## CTHT_0059350 (V-type proton ATPase subunit C) in Chaetomium thermophilum

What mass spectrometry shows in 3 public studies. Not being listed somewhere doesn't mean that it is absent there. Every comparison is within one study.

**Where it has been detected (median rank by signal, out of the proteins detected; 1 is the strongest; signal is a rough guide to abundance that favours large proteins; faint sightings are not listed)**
  mycelium | rank 640 of 3700 (1 study)
  cultured cells | rank 1300 of 5000 (1 study)

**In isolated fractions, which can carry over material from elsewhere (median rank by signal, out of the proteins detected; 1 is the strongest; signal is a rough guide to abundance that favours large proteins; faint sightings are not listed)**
  cultured cells, high-molecular-weight SEC fractions | rank 490 of 3000 (1 study)